PC 46:8

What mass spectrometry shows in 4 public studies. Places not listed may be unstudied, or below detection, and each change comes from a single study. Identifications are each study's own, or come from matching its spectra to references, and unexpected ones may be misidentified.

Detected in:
skeletal muscle (Danio rerio)	1 study
BT-549 cells (Homo sapiens)	1 study
testis (Mus musculus)	1 study
kidney (Mus musculus)	1 study